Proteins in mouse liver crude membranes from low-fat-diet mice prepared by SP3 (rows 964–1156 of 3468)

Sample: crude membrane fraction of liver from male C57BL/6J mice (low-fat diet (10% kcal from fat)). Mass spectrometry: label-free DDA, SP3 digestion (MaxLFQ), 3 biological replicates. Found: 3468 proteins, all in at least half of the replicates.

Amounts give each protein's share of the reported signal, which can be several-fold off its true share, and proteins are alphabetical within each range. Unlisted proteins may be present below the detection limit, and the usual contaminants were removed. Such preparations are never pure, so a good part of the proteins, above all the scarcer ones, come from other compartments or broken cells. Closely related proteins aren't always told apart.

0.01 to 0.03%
APOBEC1 complementation factor (A1cf): usual location: nucleus and endoplasmic reticulum; ATP-binding cassette sub-family E member 1 (Abce1): usual location: cytoplasm and mitochondrion; Short/branched chain specific acyl-CoA dehydrogenase, mitochondrial (Acadsb): usual location: mitochondrion; Acetyl-coenzyme A thioesterase (Acot12): usual location: cytoplasm and cytosol; Peroxisomal succinyl-coenzyme A thioesterase (Acot4): usual location: peroxisome; Low molecular weight phosphotyrosine protein phosphatase (Acp1): usual location: cytoplasm; Hydroxyacid-oxoacid transhydrogenase, mitochondrial (Adhfe1): usual location: mitochondrion; Proteasomal ubiquitin receptor ADRM1 (Adrm1): usual location: cytoplasm and nucleus; Aminomethyltransferase, mitochondrial (Amt): usual location: mitochondrion; AP-1 complex subunit beta-1 (Ap1b1): usual location: cytoplasmic vesicle and clathrin-coated vesicle membrane; AP-2 complex subunit beta (Ap2b1): usual location: cell membrane and membrane; AP-2 complex subunit mu (Ap2m1): usual location: cell membrane and membrane; Acylamino-acid-releasing enzyme (Apeh): usual location: cytoplasm; MICOS complex subunit Mic27 (Apool): usual location: mitochondrion; Coatomer subunit delta (Arcn1): usual location: cytoplasm and Golgi; ADP-ribosylation factor 5 (Arf5): usual location: Golgi and cytoplasm; Actin-related protein 2/3 complex subunit 1B (Arpc1b): usual location: cytoplasm and cytoskeleton; Actin-related protein 2/3 complex subunit 2 (Arpc2): usual location: cytoplasm and cytoskeleton; Actin-related protein 2/3 complex subunit 3 (Arpc3): usual location: cytoplasm and cytoskeleton; Actin-related protein 2/3 complex subunit 5 (Arpc5): usual location: cytoplasm and cytoskeleton; Asialoglycoprotein receptor 2 (Asgr2): usual location: membrane; ATPase family AAA domain-containing protein 3A (Atad3a): usual location: mitochondrion; Bleomycin hydrolase (Blmh): usual location: cytoplasm and cytoplasmic granule; Transcription factor BTF3 (Btf3): usual location: cytoplasm and nucleus; Calcium/calmodulin-dependent protein kinase type II subunit delta (Camk2d): usual location: cell membrane and sarcolemma; Caprin-1 (Caprin1): usual location: cytoplasm and cytoplasmic ribonucleoprotein granule; CD81 antigen (Cd81): usual location: cell membrane and basolateral cell membrane; Centrosome-associated protein 350 (Cep350): usual location: cytoplasm and cytoskeleton.
Carboxylesterase 1C (Ces1c): usual location: endoplasmic reticulum; Acylcarnitine hydrolase (Ces2c): usual location: microsome and endoplasmic reticulum; Coiled-coil-helix-coiled-coil-helix domain-containing protein 2 (Chchd2): usual location: nucleus and mitochondrion; ATP-dependent Clp protease proteolytic subunit, mitochondrial (Clpp): usual location: mitochondrion; Collagen alpha-1(VI) chain (Col6a1): usual location: secreted and extracellular space; Atypical kinase COQ8A, mitochondrial (Coq8a): usual location: mitochondrion; Lysosomal protective protein (Ctsa): usual location: lysosome; Cytochrome P450 2C44 (Cyp2c23): usual location: endoplasmic reticulum and microsome membrane; Cytochrome P450 2C70 (Cyp2c70): usual location: endoplasmic reticulum and microsome membrane; Cytochrome P450 2D11 (Cyp2d11): usual location: endoplasmic reticulum and microsome membrane; Cytochrome P450 2J5 (Cyp2j5): usual location: endoplasmic reticulum and microsome membrane; Cytochrome P450 4A12A (Cyp4a12a): usual location: endoplasmic reticulum and microsome membrane; Leukotriene-B4 omega-hydroxylase 3 (Cyp4f14): usual location: endoplasmic reticulum and microsome membrane; Protein DDI1 homolog 2 (Ddi2): usual location: cytoplasm and cytosol; ATP-dependent RNA helicase DDX3X (Ddx3x): usual location: cell membrane and nucleus; Deoxyribose-phosphate aldolase (Dera): usual location: cytoplasm and cytoplasmic granule; Dehydrogenase/reductase SDR family member 7 (Dhrs7): usual location: endoplasmic reticulum; DnaJ homolog subfamily A member 1 (Dnaja1): usual location: membrane and cytoplasm; DnaJ homolog subfamily C member 3 (Dnajc3): usual location: endoplasmic reticulum; Dihydropyrimidinase-related protein 2 (Dpysl2): usual location: cytoplasm and cytosol; Ethylmalonyl-CoA decarboxylase (Echdc1): usual location: cytoplasm and cytosol; Eukaryotic translation initiation factor 2 subunit 2 (Eif2s2): usual location: cytoplasm and cytosol; Eukaryotic translation initiation factor 3 subunit J-A (Eif3j1): usual location: cytoplasm; ELAV-like protein 1 (Elavl1): usual location: cytoplasm and nucleus; Glutamyl aminopeptidase (Enpep): usual location: cell membrane; Persulfide dioxygenase ETHE1, mitochondrial (Ethe1): usual location: cytoplasm and nucleus; Oxaloacetate tautomerase FAHD1, mitochondrial (Fahd1): usual location: mitochondrion and cytoplasm; Phenylalanine--tRNA ligase alpha subunit (Farsa): usual location: cytoplasm.
rRNA 2'-O-methyltransferase fibrillarin (Fbl): usual location: nucleus and nucleolus; Filamin-A (Flna): usual location: cytoplasm and cell cortex; Galactokinase (Galk1); Vitamin D-binding protein (Gc): usual location: secreted; 2-amino-3-ketobutyrate coenzyme A ligase, mitochondrial (Gcat): usual location: mitochondrion and nucleus; Vitamin K-dependent gamma-carboxylase (Ggcx): usual location: endoplasmic reticulum; Lactoylglutathione lyase (Glo1); Glutaredoxin-related protein 5, mitochondrial (Glrx5): usual location: mitochondrion; Phospholipid hydroperoxide glutathione peroxidase GPX4 (Gpx4): usual location: mitochondrion and cytoplasm; H-2 class I histocompatibility antigen, D-B alpha chain (H2-D1): usual location: membrane; Histone H2A type 2-B (H2ac21): usual location: nucleus and chromosome; Hepatoma-derived growth factor (Hdgf): usual location: nucleus and cytoplasm; Heme-binding protein 1 (Hebp1): usual location: cytoplasm; HIG1 domain family member 1A, mitochondrial (Higd1a): usual location: mitochondrion; Heterogeneous nuclear ribonucleoprotein M (Hnrnpm): usual location: nucleus; 15-hydroxyprostaglandin dehydrogenase [NAD(+)] (Hpgd): usual location: cytoplasm; Hypoxanthine-guanine phosphoribosyltransferase (Hprt1): usual location: cytoplasm; Heat shock protein beta-1 (Hspb1): usual location: cytoplasm and nucleus; Isocitrate dehydrogenase [NAD] subunit gamma 1, mitochondrial (Idh3g): usual location: mitochondrion; Interferon-inducible GTPase 1 (Iigp1): usual location: cytoplasm and nucleus; Iodotyrosine deiodinase 1 (Iyd): usual location: cell membrane and cytoplasmic vesicle membrane; Alpha-ketoglutarate dehydrogenase component 4 (Kgd4): usual location: mitochondrion; Kynurenine--oxoglutarate transaminase 1 (Kyat1): usual location: cytoplasm and cytosol; Phospholysine phosphohistidine inorganic pyrophosphate phosphatase (Lhpp): usual location: cytoplasm and nucleus; Lysosomal acid lipase/cholesteryl ester hydrolase (Lipa): usual location: lysosome; Vesicular integral-membrane protein VIP36 (Lman2): usual location: Golgi; Prolow-density lipoprotein receptor-related protein 1 (Lrp1): usual location: cell membrane and membrane; Leucine-rich PPR motif-containing protein, mitochondrial (Lrpprc): usual location: mitochondrion and nucleus.
Leukotriene A-4 hydrolase (Lta4h): usual location: cytoplasm; Microtubule-associated protein 1S (Map1s): usual location: nucleus and cytoplasm; Matrin-3 (Matr3): usual location: nucleus; Macrophage mannose receptor 1 (Mrc1): usual location: endosome membrane and cell membrane; Large ribosomal subunit protein bL12m (Mrpl12): usual location: mitochondrion; Large ribosomal subunit protein uL23m (Mrpl23): usual location: mitochondrion; Myeloid-derived growth factor (Mydgf): usual location: secreted and endoplasmic reticulum; Myosin-2 (Myh2): usual location: cytoplasm and myofibril; Myosin regulatory light chain 12B (Myl12b); Nicotinamide phosphoribosyltransferase (Nampt): usual location: nucleus and cytoplasm; NADH dehydrogenase [ubiquinone] 1 alpha subcomplex subunit 7 (Ndufa7): usual location: mitochondrion; NSFL1 cofactor p47 (Nsfl1c): usual location: nucleus and Golgi; Nucleobindin-1 (Nucb1): usual location: Golgi and cytoplasm; Obscurin (Obscn): usual location: cytoplasm and myofibril; OCIA domain-containing protein 1 (Ociad1): usual location: endosome; Dynamin-like GTPase OPA1, mitochondrial (Opa1): usual location: mitochondrion; Oligosaccharyltransferase complex subunit OSTC (Ostc): usual location: endoplasmic reticulum and membrane; Bifunctional 3'-phosphoadenosine 5'-phosphosulfate synthase 2 (Papss2); Phosphatidylcholine transfer protein (Pctp): usual location: cytoplasm; Prenylcysteine oxidase 1 (Pcyox1): usual location: lysosome; Programmed cell death 6-interacting protein (Pdcd6ip): usual location: cytoplasm and cytosol; Na(+)/H(+) exchange regulatory cofactor NHE-RF3 (Pdzk1): usual location: membrane and cell membrane; Phosphoacetylglucosamine mutase (Pgm3); Pyruvate kinase PKM (Pkm): usual location: cytoplasm and nucleus; N-fatty-acyl-amino acid synthase/hydrolase PM20D1 (Pm20d1): usual location: secreted; Inorganic pyrophosphatase 2, mitochondrial (Ppa2): usual location: mitochondrion; Peptidyl-prolyl cis-trans isomerase D (Ppid): usual location: cytoplasm and nucleus; Serine/threonine-protein phosphatase 2A catalytic subunit alpha isoform (Ppp2ca): usual location: cytoplasm and nucleus.
Hydroxyproline dehydrogenase (Prodh2); Peroxiredoxin-like 2A (Prxl2a): usual location: cytoplasm and secreted; Proteasome activator complex subunit 2 (Psme2); Ras-related protein Rab-2A (Rab2a): usual location: endoplasmic reticulum and melanosome; Ras-related protein Rab-5C (Rab5c): usual location: cell membrane and early endosome membrane; Ras-related C3 botulinum toxin substrate 1 (Rac1): usual location: cell membrane and melanosome; Reticulon-3 (Rtn3): usual location: endoplasmic reticulum and Golgi; NAD(P)H oxidoreductase RTN4IP1, mitochondrial (Rtn4ip1): usual location: mitochondrion; Protein S100-A10 (S100a10); Lysosome membrane protein 2 (Scarb2): usual location: lysosome; Protein SEC13 homolog (Sec13): usual location: cytoplasmic vesicle and copii-coated vesicle membrane; Protein transport protein Sec31A (Sec31a): usual location: cytoplasm and cytoplasmic vesicle; Protein SET (Set): usual location: cytoplasm and cytosol; Splicing factor, proline- and glutamine-rich (Sfpq): usual location: nucleus and cytoplasm; Endophilin-A2 (Sh3gl1): usual location: cytoplasm and early endosome membrane; Sigma non-opioid intracellular receptor 1 (Sigmar1): usual location: nucleus and cytoplasmic vesicle; Band 3 anion transport protein (Slc4a1): usual location: cell membrane and basolateral cell membrane; Solute carrier organic anion transporter family member 1A1 (Slco1a1): usual location: basolateral cell membrane; SWI/SNF-related matrix-associated actin-dependent regulator of chromatin subfamily A member 5 (Smarca5): usual location: nucleus and chromosome; Small nuclear ribonucleoprotein Sm D2 (Snrpd2): usual location: cytoplasm and cytosol; Serine/arginine-rich splicing factor 2 (Srsf2): usual location: nucleus and nucleoplasm; Signal transducer and activator of transcription 1 (Stat1): usual location: cytoplasm and nucleus; Sulfotransferase 1 family member D1 (Sult1d1): usual location: cytoplasm; Transmembrane emp24 domain-containing protein 2 (Tmed2): usual location: cytoplasmic vesicle membrane and cytoplasmic vesicle; Transmembrane emp24 domain-containing protein 4 (Tmed4): usual location: endoplasmic reticulum; Mitochondrial import receptor subunit TOM20 homolog (Tomm20): usual location: mitochondrion; Mitochondrial import receptor subunit TOM70 (Tomm70): usual location: mitochondrion; Tumor protein D54 (Tpd52l2).
UDP-glucose:glycoprotein glucosyltransferase 1 (Uggt1): usual location: endoplasmic reticulum; UDP-glucuronosyltransferase 3A1 (Ugt3a1): usual location: membrane; Ubiquitin carboxyl-terminal hydrolase 14 (Usp14): usual location: cytoplasm and cell membrane; Valine--tRNA ligase (Vars1); Vinculin (Vcl): usual location: cell membrane and cell junction; Vacuolar protein sorting-associated protein 35 (Vps35): usual location: cytoplasm and membrane; von Willebrand factor A domain-containing protein 8 (Vwa8): usual location: mitochondrion; Tyrosine--tRNA ligase, cytoplasmic (Yars1): usual location: cytoplasm and nucleus; 14-3-3 protein eta (Ywhah): usual location: cytoplasm.

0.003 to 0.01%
ATP-binding cassette sub-family A member 6 (Abca6): usual location: Golgi; Iron-sulfur clusters transporter ABCB7, mitochondrial (Abcb7): usual location: mitochondrion; 1-acyl-sn-glycerol-3-phosphate acyltransferase gamma (Agpat3): usual location: endoplasmic reticulum and nucleus; ADP-ribosylation factor-like protein 6-interacting protein 1 (Arl6ip1): usual location: endomembrane system and endoplasmic reticulum; Methylglutaconyl-CoA hydratase, mitochondrial (Auh): usual location: mitochondrion; Cullin-associated NEDD8-dissociated protein 1 (Cand1): usual location: cytoplasm and nucleus; Coiled-coil domain-containing protein 93 (Ccdc93): usual location: early endosome; Centromere protein V (Cenpv): usual location: chromosome and centromere; Cofilin-2 (Cfl2): usual location: nucleus and cytoplasm; Clathrin light chain A (Clta): usual location: cytoplasmic vesicle membrane and membrane; Protein canopy homolog 2 (Cnpy2): usual location: endoplasmic reticulum; Catenin alpha-1 (Ctnna1): usual location: cytoplasm and cytoskeleton; ATP-dependent RNA helicase DDX1 (Ddx1): usual location: nucleus and cytoplasm; Epidermal growth factor receptor (Egfr): usual location: cell membrane and endoplasmic reticulum; Eukaryotic translation initiation factor 3 subunit A (Eif3a): usual location: cytoplasm and cytoskeleton; Eukaryotic translation initiation factor 3 subunit I (Eif3i): usual location: cytoplasm; Eukaryotic translation initiation factor 4H (Eif4h): usual location: cytoplasm and perinuclear region; Eukaryotic translation initiation factor 6 (Eif6): usual location: cytoplasm and nucleus; Echinoderm microtubule-associated protein-like 2 (Eml2): usual location: cytoplasm and cytoskeleton; Protein FAM162A (Fam162a): usual location: mitochondrion.
Fermitin family homolog 2 (Fermt2): usual location: cytoplasm and cell cortex; Filamin-B (Flnb): usual location: cytoplasm and cell cortex; Gap junction beta-1 protein (Gjb1): usual location: cell membrane and cell junction; Signal peptide peptidase (Hm13): usual location: endoplasmic reticulum and membrane; Plastin-2 (Lcp1): usual location: cytoplasm and cytoskeleton; Monoglyceride lipase (Mgll): usual location: cytoplasm and cytosol; NADH-ubiquinone oxidoreductase chain 4 (Mtnd4): usual location: mitochondrion; Nucleoside diphosphate kinase A (Nme1): usual location: cytoplasm and nucleus; RNA binding motif protein, X-linked-like-1 (Rbmxl1): usual location: nucleus; Protein RER1 (Rer1): usual location: Golgi; Retinoid-inducible serine carboxypeptidase (Scpep1): usual location: secreted; Secernin-2 (Scrn2); Protein transport protein Sec24A (Sec24a): usual location: cytoplasmic vesicle and copii-coated vesicle membrane; Sedoheptulokinase (Shpk): usual location: cytoplasm; Mitochondrial coenzyme A transporter SLC25A42 (Slc25a42): usual location: mitochondrion; Smad nuclear-interacting protein 1 (Snip1): usual location: nucleus; U2 small nuclear ribonucleoprotein B'' (Snrpb2): usual location: nucleus; Beta-1-syntrophin (Sntb1): usual location: cell membrane and sarcolemma; Signal recognition particle receptor subunit alpha (Srpra): usual location: endoplasmic reticulum; Bax inhibitor 1 (Tmbim6): usual location: endoplasmic reticulum.
Transmembrane emp24 domain-containing protein 5 (Tmed5): usual location: endoplasmic reticulum and Golgi; Thiopurine S-methyltransferase (Tpmt): usual location: cytoplasm; Xaa-Pro aminopeptidase 3 (Xpnpep3): usual location: mitochondrion and cytoplasm; CAAX prenyl protease 1 homolog (Zmpste24): usual location: endoplasmic reticulum and nucleus.